PRO3 (Pyrroline-5-carboxylate reductase) in Saccharomyces cerevisiae [P32263]

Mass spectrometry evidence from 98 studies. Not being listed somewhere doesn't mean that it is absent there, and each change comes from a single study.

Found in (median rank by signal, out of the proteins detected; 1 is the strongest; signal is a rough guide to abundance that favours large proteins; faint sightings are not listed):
  meiotic cells; no. 310 of 2600 (1 study)
  cultured cells; no. 410 of 2900 (90 studies, middle half 320 to 500)
  colonies; no. 690 of 2500 (1 study)

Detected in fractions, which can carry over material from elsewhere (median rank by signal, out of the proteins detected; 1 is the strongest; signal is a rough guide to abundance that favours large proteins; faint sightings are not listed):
  cultured cells, cytosol; no. 230 of 2600 (1 study)
  cultured cells, pellet fraction (high molecular weight complexes); no. 170 of 830 (1 study)
  cultured cells, soluble fraction; no. 320 of 2200 (4 studies, 130 to 420)
  cultured cells, 24,000 g pellet; no. 670 of 3400 (1 study)
  cultured cells, 12,000 g pellet; no. 720 of 3600 (1 study)
  cultured cells, insoluble fraction; no. 740 of 3000 (2 studies, 600 to 870)
  cultured cells, mitochondria; no. 910 of 4100 (1 study)
  cultured cells, 3,000 g pellet; no. 930 of 3900 (1 study)
  cultured cells, 1,000 g pellet; no. 960 of 3900 (1 study)
  cultured cells, 6,000 g pellet; no. 990 of 4000 (1 study)
  cultured cells, chromatin; no. 1000 of 4000 (1 study)

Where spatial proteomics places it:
  cytosol; yeast cells

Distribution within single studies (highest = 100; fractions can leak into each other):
  fractions of cultured cells: whole 100, crude membranes 24, carbonate-washed membranes 23, ER membranes, Rtn1 immunoisolation 14
  fractions of cultured cells: 100 kDa filter retentate 100, 30 kDa filter retentate 23, 50 kDa filter retentate 16
  fractions of cultured cells: cytosol 100, 3,000 g pellet 22, 1,000 g pellet 21, 12,000 g pellet 20, down to 78,000 g pellet 5

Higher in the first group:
  nitrogen limitation (C/N 30) vs carbon limitation, in Saccharomyces cerevisiae chemostat cultures at dilution rate 0.2 per hour: 3× (n=2)
  nitrogen limitation (C/N 50) vs carbon limitation, in Saccharomyces cerevisiae chemostat cultures at dilution rate 0.2 per hour: 5× (n=2)
  nitrogen limitation (C/N 115) vs carbon limitation, in Saccharomyces cerevisiae chemostat cultures at dilution rate 0.2 per hour: 4.4× (n=2)
  Zeocin vs untreated, in wild-type cells, in chromatin fraction of alpha-factor G1-arrested Saccharomyces cerevisiae cells: 1.5× (n=3)
  Hsf1 depletion with Msn2/Msn4 deletion vs wild type, at 37 °C for 60 min, in Saccharomyces cerevisiae cells: 1.7× (n=3)
  desiccated and rehydrated soluble fraction vs total lysate, in clarified lysate of Saccharomyces cerevisiae BY4742 cells from log-phase culture: 1.7× (n=3)

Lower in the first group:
  37 °C for 60 min vs 25 °C, wild type, in Saccharomyces cerevisiae cells: 2× (n=3)
  0.45 mM H2O2 (15 min) vs untreated, monosome fraction, in sucrose gradient fractions of formaldehyde-crosslinked cytoplasmic extracts from Saccharomyces cerevisiae BY4741 cells: 1.9× (n=4)
  10 mM 3-AT (15 min) vs untreated, monosome fraction, in sucrose gradient fractions of formaldehyde-crosslinked cytoplasmic extracts from Saccharomyces cerevisiae BY4741 cells: 1.9× (n=4)
  ethanol vs glucose as carbon source, wild type, in Saccharomyces cerevisiae cells: 1.7× (n=4)

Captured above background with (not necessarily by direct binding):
  wild-type uS5-FTP pull-down vs FTP alone, in FTP affinity purifications from Saccharomyces cerevisiae cells: quantified only in uS5 wild type (n=4)

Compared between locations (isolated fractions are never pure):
  pellet vs supernatant fraction, unstressed, in high-speed sedimentation fractions of cross-linked lysate of Saccharomyces cerevisiae cells expressing Myc-tagged Tpk3: 1.8× lower (n=3)
  Elo3-isolated ER membranes vs whole cell lysate, in Saccharomyces cerevisiae cells expressing Elo3 bait grown in SCD complete medium: 2.4× lower (n=3)
  Rtn1-isolated ER membranes vs whole cell lysate, in Saccharomyces cerevisiae cells expressing Rtn1 bait grown in SCD complete medium: 2× lower (n=3)